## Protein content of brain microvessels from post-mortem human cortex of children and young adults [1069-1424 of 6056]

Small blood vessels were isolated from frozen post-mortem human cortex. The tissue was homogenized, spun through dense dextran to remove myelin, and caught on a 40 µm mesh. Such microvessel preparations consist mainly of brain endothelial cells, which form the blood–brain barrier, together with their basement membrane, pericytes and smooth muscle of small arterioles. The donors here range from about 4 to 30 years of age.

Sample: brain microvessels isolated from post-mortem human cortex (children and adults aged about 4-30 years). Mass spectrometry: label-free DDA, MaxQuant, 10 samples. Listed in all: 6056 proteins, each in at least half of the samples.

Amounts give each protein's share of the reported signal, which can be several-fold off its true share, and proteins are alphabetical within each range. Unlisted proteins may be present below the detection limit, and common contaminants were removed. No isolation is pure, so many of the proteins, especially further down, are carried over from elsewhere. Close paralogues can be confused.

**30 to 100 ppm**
AAK1 [Q2M2I8]: usual location: cell membrane and membrane; ABCA8 [O94911]: usual location: cell membrane and basolateral cell membrane; ABHD16A [O95870]: usual location: membrane; ABI2 [Q9NYB9]: usual location: cytoplasm and nucleus; ABR [Q12979]: usual location: cell projection and dendritic spine; ACADVL [P49748]: usual location: mitochondrion; ACIN1 [Q9UKV3]: usual location: nucleus and nucleoplasm; ACOT9 [Q9Y305]: usual location: mitochondrion; AEBP1 [Q8IUX7]: usual location: secreted and cytoplasm; AFG3L2 [Q9Y4W6]: usual location: mitochondrion; AGK [Q53H12]: usual location: mitochondrion; AIFM1 [O95831]: usual location: mitochondrion and cytoplasm; AKAP12 [Q02952]: usual location: cytoplasm and cell cortex; ALDH2 [P05091]: usual location: mitochondrion; ALDH3A2 [P51648]: usual location: microsome membrane and endoplasmic reticulum; AMPD2 [Q01433]; ANO10 [Q9NW15]: usual location: cell membrane; ANO6 [Q4KMQ2]: usual location: cell membrane; ANXA3 [P12429]; AP1G1 [O43747]: usual location: Golgi and cytoplasmic vesicle; APOL2 [J3KQL8]; APOOL [Q6UXV4]: usual location: mitochondrion; AQP4 [A0A5F9ZHR4]; ARF6 [P62330]: usual location: cytoplasm and cytosol; ARFGEF2 [Q9Y6D5]: usual location: cytoplasm and membrane; ARPC3 [O15145]: usual location: cytoplasm and cytoskeleton; ASPH [Q12797]: usual location: endoplasmic reticulum and sarcoplasmic reticulum membrane.
ATP1B3 [P54709]: usual location: apical cell membrane and basolateral cell membrane; ATP2B2 [Q01814]: usual location: cell membrane and synapse; ATP5ME [P56385]: usual location: mitochondrion; ATP6V0C [P27449]: usual location: cytoplasmic vesicle and clathrin-coated vesicle membrane; ATP6V1E1 [P36543]: usual location: apical cell membrane and cytoplasmic vesicle; ATP6V1H [Q9UI12]: usual location: cytoplasmic vesicle and clathrin-coated vesicle membrane; BAG6 [P46379]: usual location: cytoplasm and cytosol; BCAP29 [Q9UHQ4]: usual location: endoplasmic reticulum; BCLAF1 [Q9NYF8]: usual location: cytoplasm and nucleus; BIN1 [O00499]: usual location: nucleus and cytoplasm; BRK1 [Q8WUW1]: usual location: cytoplasm and cytoskeleton; C1QA [P02745]: usual location: secreted and cell surface; C1QB [P02746]: usual location: secreted and cell surface; C1QBP [Q07021]: usual location: mitochondrion and nucleus; C1QC [P02747]: usual location: secreted and cell surface; C2CD2 [Q9Y426]: usual location: membrane; CAD [P27708]: usual location: cytoplasm and nucleus; CAT [P04040]: usual location: peroxisome; CCDC47 [Q96A33]: usual location: endoplasmic reticulum and rough endoplasmic reticulum membrane; CDC42 [P60953]: usual location: cell membrane and cytoplasm; CEMIP2 [Q9UHN6]: usual location: cell membrane; CHMP4B [Q9H444]: usual location: cytoplasm and cytosol; CKAP5 [Q14008]: usual location: cytoplasm and cytoskeleton; CKMT2 [P17540]: usual location: mitochondrion; CLASP2 [O75122]: usual location: cytoplasm and cytoskeleton; CLIC4 [Q9Y696]: usual location: cytoplasm and cytoskeleton; CNDP2 [Q96KP4]: usual location: cytoplasm.
COASY [Q13057]: usual location: cytoplasm and mitochondrion; COBLL1 [A0A0D9SG04]; COL21A1 [Q96P44]: usual location: secreted and extracellular space; COL26A1 [Q96A83]: usual location: secreted and extracellular space; COL4A6 [Q14031]: usual location: secreted and extracellular space; COL5A2 [P05997]: usual location: secreted and extracellular space; COPE [O14579]: usual location: cytoplasm and Golgi; CORO1A [P31146]: usual location: cytoplasm and cytoskeleton; CORO1B [Q9BR76]: usual location: cytoplasm and cytoskeleton; COX7A2 [P14406]: usual location: mitochondrion; CRKL [P46109]; CRYM [Q14894]: usual location: cytoplasm; CTBP1 [Q13363]: usual location: cytoplasm and nucleus; CYCS [P99999]: usual location: mitochondrion; DAD1 [P61803]: usual location: endoplasmic reticulum; DDB1 [Q16531]: usual location: cytoplasm and nucleus; DDX46 [Q7L014]: usual location: nucleus and cajal body; DDX5 [P17844]: usual location: nucleus and nucleolus; DHX30 [Q7L2E3]: usual location: cytoplasm and mitochondrion; DKC1 [O60832]: usual location: nucleus and nucleolus; DLG4 [P78352]: usual location: cell membrane and postsynaptic density; DNAJC6 [O75061]: usual location: cytoplasmic vesicle and clathrin-coated vesicle; DPYSL4 [O14531]: usual location: cytoplasm; DSP [P15924]: usual location: cell junction and desmosome; DYNLRB1 [Q9NP97]: usual location: cytoplasm and cytoskeleton; DYNLT3 [P51808]: usual location: nucleus and cytoplasm; EDC4 [Q6P2E9]: usual location: cytoplasm and p-body.
EEF1B2 [P24534]; EFEMP2 [O95967]: usual location: secreted and extracellular space; EHD4 [Q9H223]: usual location: early endosome membrane and recycling endosome membrane; EIF2S1 [P05198]: usual location: cytoplasm and stress granule; EIF3B [P55884]: usual location: cytoplasm and stress granule; EIF3D [O15371]: usual location: cytoplasm; EIF3L [Q9Y262]: usual location: cytoplasm; EIF4G1 [Q04637]: usual location: cytoplasm and nucleus; EIF4G2 [P78344]; EIF5A/EIF5AL1 [P63241]: usual location: cytoplasm and nucleus; ELAVL1 [Q15717]: usual location: cytoplasm and nucleus; ELAVL2 [Q12926]; ELOB [Q15370]: usual location: nucleus; EMC1 [Q8N766]: usual location: endoplasmic reticulum; EMILIN3 [Q9NT22]: usual location: secreted and extracellular space; ENO2 [P09104]: usual location: cytoplasm and cell membrane; ENPEP [Q07075]: usual location: cell membrane; ENPP6 [Q6UWR7]: usual location: cell membrane; ERGIC1 [Q969X5]: usual location: endoplasmic reticulum and Golgi; ERMP1 [Q7Z2K6]: usual location: endoplasmic reticulum; ERP29 [P30040]: usual location: endoplasmic reticulum and melanosome; EXOC1 [Q9NV70]: usual location: midbody and midbody ring; EXOC2 [Q96KP1]: usual location: midbody and midbody ring; EXOC3 [O60645]: usual location: cytoplasm and perinuclear region; F13A1 [P00488]: usual location: cytoplasm and secreted; FARSA [Q9Y285]: usual location: cytoplasm; FARSB [Q9NSD9]: usual location: cytoplasm.
FBL [P22087]: usual location: nucleus and nucleolus; FBLN1 [P23142]: usual location: secreted and extracellular space; FHL2 [Q14192]: usual location: cytoplasm and nucleus; FHL5 [Q5TD97]: usual location: nucleus; FLII [Q13045]: usual location: nucleus and cytoplasm; FLT1 [P17948]: usual location: cell membrane and endosome; FOLR2 [P14207]: usual location: cell membrane and secreted; FUBP1 [Q96AE4]: usual location: nucleus; FUBP3 [Q96I24]: usual location: nucleus; G3BP1 [Q13283]: usual location: cytoplasm and cytosol; GBE1 [Q04446]; GET3 [O43681]: usual location: cytoplasm and endoplasmic reticulum; GIMAP4 [Q9NUV9]: usual location: cytoplasm and cytosol; GIMAP8 [Q8ND71]: usual location: endoplasmic reticulum and Golgi; GNAI3 [P08754]: usual location: cytoplasm and cell membrane; GNB4 [Q9HAV0]; GNG10 [P50151]: usual location: cell membrane; GNG12 [Q9UBI6]: usual location: cell membrane; GNG3 [P63215]: usual location: cell membrane; GNG7 [O60262]: usual location: cell membrane; GPI [P06744]: usual location: cytoplasm and secreted; GPRIN1 [Q7Z2K8]: usual location: cell membrane and cell projection; GSTP1 [P09211]: usual location: cytoplasm and mitochondrion; GTF2I [P78347]: usual location: cytoplasm and nucleus; H1-2 [P16403]: usual location: nucleus and chromosome; H1-5 [P16401]: usual location: nucleus and chromosome; H2AC20/H2AC18 [Q16777]: usual location: nucleus and chromosome.
H3C15 [Q71DI3]: usual location: nucleus and chromosome; HIP1 [O00291]: usual location: cytoplasm and nucleus; HLA-C [P10321]: usual location: cell membrane and endoplasmic reticulum; HLA-E [P13747]: usual location: cell membrane and Golgi; HMGB1/HMGB1P1 [P09429]: usual location: nucleus and chromosome; HOMER1 [Q86YM7]: usual location: cytoplasm and postsynaptic density; HPCAL4 [Q9UM19]; HSD17B11 [Q8NBQ5]: usual location: endoplasmic reticulum and lipid droplet; HSPB6 [O14558]: usual location: cytoplasm and nucleus; HSPH1 [Q92598]: usual location: cytoplasm; IARS1 [P41252]: usual location: cytoplasm and cytosol; IDH3A [P50213]: usual location: mitochondrion; IFI16 [Q16666]: usual location: nucleus and cytoplasm; IFIT5 [Q13325]: usual location: cell projection and ruffle membrane; IGFBP7 [Q16270]: usual location: secreted; IGLC2/IGLC3/IGLC6 [P0DOY2]: usual location: secreted and cell membrane; IPO5 [O00410]: usual location: cytoplasm and nucleus; ISG15 [P05161]: usual location: cytoplasm and secreted; ITGA5 [P08648]: usual location: cell membrane and cell junction; ITGB4 [P16144]: usual location: cell membrane and cell junction; KCTD12 [Q96CX2]: usual location: presynaptic cell membrane and postsynaptic cell membrane; KHSRP [Q92945]: usual location: nucleus and cytoplasm; KIF2A [O00139]: usual location: cytoplasm and cytoskeleton; KIF5C [O60282]: usual location: cytoplasm and cytoskeleton; KLC1 [Q07866]: usual location: cell projection and growth cone; KPNA3 [O00505]: usual location: cytoplasm and nucleus; KPNA6 [O60684].
LARS1 [Q9P2J5]: usual location: cytoplasm; LBR [Q14739]: usual location: nucleus and endoplasmic reticulum; LIMS2 [Q7Z4I7]: usual location: nucleus and cell junction; LNPEP [Q9UIQ6]: usual location: cell membrane and secreted; LRRC59 [Q96AG4]: usual location: microsome membrane and endoplasmic reticulum; LRRC8C [Q8TDW0]: usual location: cell membrane and endoplasmic reticulum; LUC7L2 [Q9Y383]: usual location: nucleus and nucleoplasm; LZTS1 [Q9Y250]: usual location: cytoplasm and cell membrane; MACROH2A2 [Q9P0M6]: usual location: nucleus and chromosome; MAP2K1 [Q02750]: usual location: cytoplasm and cytoskeleton; MAP2K2 [P36507]: usual location: cytoplasm and membrane; MAP3K20 [Q9NYL2]: usual location: cytoplasm and nucleus; MAP4K4 [O95819]: usual location: cytoplasm; MAP6 [Q96JE9]: usual location: cytoplasm and cytoskeleton; MAPRE1 [Q15691]: usual location: cytoplasm and cytoskeleton; MARCKS [P29966]: usual location: cell membrane and cytoplasm; MBOAT7 [Q96N66]: usual location: endoplasmic reticulum; MCU [Q8NE86]: usual location: mitochondrion; MDH1 [P40925]: usual location: cytoplasm and cytosol; MGST2 [Q99735]: usual location: endoplasmic reticulum and microsome membrane; MICOS10 [Q5TGZ0]: usual location: mitochondrion; MPC2 [O95563]: usual location: mitochondrion; MPO [P05164]: usual location: lysosome; MRC1 [P22897]: usual location: endosome membrane and cell membrane; MRGPRF [Q96AM1]: usual location: cell membrane; MT-ATP6 [P00846]: usual location: mitochondrion; MTX2 [O75431]: usual location: mitochondrion.
NAP1L1 [P55209]: usual location: nucleus and melanosome; NCALD [P61601]; NDUFA12 [Q9UI09]: usual location: mitochondrion; NDUFA6 [P56556]: usual location: mitochondrion; NDUFA7 [O95182]: usual location: mitochondrion; NDUFB11 [Q9NX14]: usual location: mitochondrion; NDUFB7 [P17568]: usual location: mitochondrion; NDUFS7 [O75251]: usual location: mitochondrion; NDUFV2 [P19404]: usual location: mitochondrion; NEBL [O76041]: usual location: cytoplasm; NECTIN2 [Q92692]: usual location: cell membrane; NIPSNAP2 [O75323]: usual location: mitochondrion; NPNT [Q6UXI9]: usual location: secreted and extracellular space; NPTN [Q9Y639]: usual location: cell membrane and postsynaptic density; NT5E [P21589]: usual location: cell membrane; NTN4 [Q9HB63]: usual location: secreted and extracellular space; NUP93 [Q8N1F7]: usual location: nucleus and nuclear pore complex; OAS3 [Q9Y6K5]: usual location: cytoplasm and nucleus; OCLN [Q16625]: usual location: cell membrane and cell junction; OGT [O15294]: usual location: nucleus and cytoplasm; OLFML1 [Q6UWY5]: usual location: secreted; OMG [P23515]: usual location: cell membrane; OPTN [Q96CV9]: usual location: cytoplasm and perinuclear region; OTUB1 [Q96FW1]: usual location: cytoplasm; OXSR1 [O95747]: usual location: cytoplasm; PALMD [Q9NP74]: usual location: cytoplasm and cell projection; PCDH1 [Q08174]: usual location: cell junction and cell membrane.
PCMT1 [P22061]: usual location: cytoplasm and cytosol; PDCD4 [Q53EL6]: usual location: nucleus and cytoplasm; PDS5B [Q9NTI5]: usual location: nucleus; PFN2 [P35080]: usual location: cytoplasm and cytoskeleton; PGAM5 [Q96HS1]: usual location: mitochondrion; PGM5 [Q15124]: usual location: cell junction and adherens junction; PHLDB1 [Q86UU1]; PICALM [Q13492]: usual location: cell membrane and membrane; PLP2 [Q04941]: usual location: membrane; PLSCR1 [O15162]: usual location: cell membrane and nucleus; PLXDC1 [Q8IUK5]: usual location: secreted and cell membrane; PLXND1 [Q9Y4D7]: usual location: cell membrane and cell projection; PNN [Q9H307]: usual location: nucleus and cell junction; PPP1R12C [Q9BZL4]: usual location: cytoplasm and cytoskeleton; PPP2R5D [Q14738]: usual location: cytoplasm and nucleus; PRAF2 [O60831]: usual location: endosome membrane; PRDX5 [P30044]: usual location: mitochondrion and cytoplasm; PRDX6 [P30041]: usual location: cytoplasm and lysosome; PRKAA1 [Q13131]: usual location: cytoplasm and nucleus; PRKACB [P22694]: usual location: cytoplasm and cell membrane; PRKCE [Q02156]: usual location: cytoplasm and cytoskeleton; PRKCG [P05129]: usual location: cytoplasm and perinuclear region; PSMA1 [P25786]: usual location: cytoplasm and nucleus; PSMC2 [P35998]: usual location: cytoplasm; PSMD6 [Q15008]; PSPC1 [Q8WXF1]: usual location: nucleus and nucleolus; PTGDR2 [Q9Y5Y4]: usual location: cell membrane.
PTGES [O14684]: usual location: membrane and cytoplasm; PTN [P21246]: usual location: secreted; QARS1 [P47897]: usual location: cytoplasm and cytosol; QKI [Q96PU8]: usual location: nucleus and cytoplasm; RAB18 [Q9NP72]: usual location: endoplasmic reticulum and Golgi; RAB3GAP2 [Q9H2M9]: usual location: cytoplasm and endoplasmic reticulum; RAB4A [P20338]: usual location: membrane and cytoplasm; RAB5C [P51148]: usual location: cell membrane and early endosome membrane; RAD23B [P54727]: usual location: nucleus and cytoplasm; RAD50 [Q92878]: usual location: nucleus and chromosome; RALA [P11233]: usual location: cell membrane and cleavage furrow; RALGAPB [Q86X10]; RAN [P62826]: usual location: nucleus and cytoplasm; RANBP2 [P49792]: usual location: nucleus and nuclear pore complex; RARS1 [P54136]: usual location: cytoplasm and cytosol; RBM39 [Q14498]: usual location: nucleus; RCN2 [Q14257]: usual location: endoplasmic reticulum; RIGI [O95786]: usual location: cytoplasm and cell projection; RNH1 [P13489]: usual location: cytoplasm and nucleus; RPH3A [Q9Y2J0]: usual location: cytoplasmic vesicle and secretory vesicle; RPL32 [P62910]: usual location: cytoplasm; RPL37A [P61513]: usual location: cytoplasm; RPS10 [A0A1W2PQS6]; RPS27L [Q71UM5]; RTRAF [Q9Y224]: usual location: nucleus and cytoplasm; S100A1 [P23297]: usual location: cytoplasm and sarcoplasmic reticulum; S100A11 [P31949]: usual location: cytoplasm and nucleus.
S100B [P04271]: usual location: cytoplasm and nucleus; SAFB [Q15424]: usual location: nucleus; SCAMP2 [O15127]: usual location: Golgi and recycling endosome membrane; SDHC [Q99643]: usual location: mitochondrion; SEC13 [P55735]: usual location: cytoplasmic vesicle and copii-coated vesicle membrane; SEC22B [O75396]: usual location: endoplasmic reticulum and Golgi; SEPTIN3 [Q9UH03]: usual location: cytoplasm and cytoskeleton; SERPINE2 [P07093]: usual location: secreted and extracellular space; SF3A1 [Q15459]: usual location: nucleus; SH3GLB2 [Q9NR46]: usual location: cytoplasm; SIGLEC1 [Q9BZZ2]: usual location: cell membrane and secreted; SIRPA [P78324]: usual location: membrane; SIRT2 [Q8IXJ6]: usual location: nucleus and cytoplasm; SLC16A2 [P36021]: usual location: cell membrane and apical cell membrane; SLC25A13 [Q9UJS0]: usual location: mitochondrion; SLC30A1 [Q9Y6M5]: usual location: cell membrane and basolateral cell membrane; SLC44A1 [Q8WWI5]: usual location: cell membrane and mitochondrion; SLC5A6 [Q9Y289]: usual location: cell membrane and apical cell membrane; SLFN5 [Q08AF3]; SMARCC2 [Q8TAQ2]: usual location: nucleus; SNRPA [P09012]: usual location: nucleus; SNRPE [P62304]: usual location: cytoplasm and cytosol; SNX1 [Q13596]: usual location: endosome membrane and Golgi; SNX9 [Q9Y5X1]: usual location: cytoplasmic vesicle membrane and cell membrane; SON [P18583]: usual location: nucleus; SP100 [P23497]: usual location: nucleus and pml body; SPARC [P09486]: usual location: secreted and extracellular space.
SPCS2 [Q15005]: usual location: endoplasmic reticulum; SPCS3 [P61009]: usual location: endoplasmic reticulum; SRGAP2 [O75044]: usual location: cell membrane and cell projection; SRP72 [O76094]: usual location: cytoplasm and endoplasmic reticulum; SRP9 [P49458]: usual location: cytoplasm; SRSF10 [O75494]: usual location: nucleus and cytoplasm; SRSF4 [Q08170]: usual location: nucleus; SRSF9 [Q13242]: usual location: nucleus; SSR4 [P51571]: usual location: endoplasmic reticulum; SSRP1 [Q08945]: usual location: nucleus and nucleolus; STK39 [Q9UEW8]: usual location: cytoplasm and nucleus; STOML2 [Q9UJZ1]: usual location: cell membrane and mitochondrion; STRAP [Q9Y3F4]: usual location: cytoplasm and nucleus; STX12 [Q86Y82]: usual location: endosome membrane and Golgi; STXBP3 [O00186]: usual location: cytoplasm and cytosol; SUB1 [P53999]: usual location: nucleus; SULT1A1/SULT1A2 [P50225]: usual location: cytoplasm; SUPT16H [Q9Y5B9]: usual location: nucleus and chromosome; SV2A [Q7L0J3]: usual location: presynapse and cytoplasmic vesicle; SV2B [Q7L1I2]: usual location: cytoplasmic vesicle and secretory vesicle; SVIL [O95425]: usual location: cell membrane and cytoplasm; SYNCRIP [O60506]: usual location: cytoplasm and microsome; SYNGR1 [O43759]: usual location: cytoplasmic vesicle and secretory vesicle; SYNGR3 [O43761]: usual location: cytoplasmic vesicle and secretory vesicle; SYNJ2BP [P57105]: usual location: mitochondrion; SYNPO [Q8N3V7]: usual location: cytoplasm and cytoskeleton; TAGLN2 [P37802].
TAP1 [Q03518]: usual location: endoplasmic reticulum; TASOR2 [Q5VWN6]; TBC1D4 [O60343]: usual location: cytoplasm; TBC1D9B [Q66K14]: usual location: membrane; TESC [Q96BS2]: usual location: nucleus and cytoplasm; THBS1 [P07996]: usual location: secreted and cell surface; TIMP3 [P35625]: usual location: secreted and extracellular space; TM9SF2 [Q99805]: usual location: endosome membrane and Golgi; TMED9 [Q9BVK6]: usual location: endoplasmic reticulum and Golgi; TMEM205 [Q6UW68]: usual location: membrane; TMOD1 [P28289]: usual location: cytoplasm and cytoskeleton; TMX1 [Q9H3N1]: usual location: endoplasmic reticulum and mitochondrion; TMX3 [Q96JJ7]: usual location: endoplasmic reticulum; TNKS1BP1 [Q9C0C2]: usual location: nucleus and cytoplasm; TNPO2 [O14787]: usual location: cytoplasm and nucleus; TNS3 [Q68CZ2]: usual location: cell junction and focal adhesion; TOP1 [P11387]: usual location: nucleus and nucleolus; TPPP [O94811]: usual location: Golgi and cytoplasm; TRIM4 [Q9C037]: usual location: cytoplasm; TRIO [O75962]: usual location: cytoplasm and cell projection; TRIOBP [Q9H2D6]: usual location: nucleus and cytoplasm; TRNT1 [Q96Q11]: usual location: mitochondrion and cytoplasm; TSPO [P30536]: usual location: mitochondrion; TTYH1 [Q9H313]: usual location: cell membrane; UNC45A [Q9H3U1]: usual location: cytoplasm and perinuclear region; USP7 [Q93009]: usual location: nucleus and cytoplasm; VASP [P50552]: usual location: cytoplasm and cytoskeleton.
VPS13C [Q709C8]: usual location: mitochondrion and lipid droplet; WDR37 [Q9Y2I8]: usual location: cytoplasm and nucleus; WDR7 [Q9Y4E6]; WFS1 [O76024]: usual location: endoplasmic reticulum and cytoplasmic vesicle; ZC3HAV1 [Q7Z2W4]: usual location: cytoplasm and nucleus.